== C4B63_55g174 Prohibitin, Trypanosoma cruzi [A0A2V2V0Q2] ==

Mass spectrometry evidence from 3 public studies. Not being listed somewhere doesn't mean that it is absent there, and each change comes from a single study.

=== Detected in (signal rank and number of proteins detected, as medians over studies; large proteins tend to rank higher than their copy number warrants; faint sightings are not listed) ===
- cultured cells (Trypanosoma cruzi with Rattus norvegicus)  rank 180 of 3100 (1 study)
- cultured cells  rank 270 of 3200 (1 study)
- trypomastigotes  rank 610 of 2300 (1 study)

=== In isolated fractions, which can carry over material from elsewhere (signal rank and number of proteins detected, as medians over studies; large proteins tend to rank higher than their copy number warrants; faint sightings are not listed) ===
- cultured cells, soluble fraction  rank 380 of 2000 (1 study)

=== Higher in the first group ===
- metacyclic trypomastigotes vs epimastigotes, in Trypanosoma cruzi Sylvio X10 metacyclic trypomastigotes purified from culture vs Trypanosoma cruzi Sylvio X10 epimastigotes from axenic culture: 1.7-fold (n=4)
- amastigotes vs epimastigotes, in Trypanosoma cruzi Sylvio X10 amastigotes purified from infected H9-C2 cardiomyocyte cultures vs Trypanosoma cruzi Sylvio X10 epimastigotes from axenic culture: 1.4-fold (n=4)

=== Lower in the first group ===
- cell-derived trypomastigotes vs epimastigotes, in Trypanosoma cruzi Sylvio X10 cell culture-derived trypomastigotes from infected H9-C2 cardiomyocyte cultures vs Trypanosoma cruzi Sylvio X10 epimastigotes from axenic culture: 1.4-fold (n=4)